# VIT_17s0000g00400 – Mitochondrial phosphate carrier protein 3, mitochondrial, Vitis vinifera

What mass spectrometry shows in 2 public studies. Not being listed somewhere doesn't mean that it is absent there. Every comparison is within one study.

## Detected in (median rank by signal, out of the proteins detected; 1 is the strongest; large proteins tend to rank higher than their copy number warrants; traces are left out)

- berry skin  no. 290 of 1000 (1 study)
- berry skin (Vitis vinifera with Vitis berlandieri with Vitis riparia)  no. 300 of 1000 (1 study)
- berry skin (Vitis vinifera with Vitis labrusca)  no. 280 of 820 (1 study)
- berry mesocarp  no. 580 of 1400 (1 study)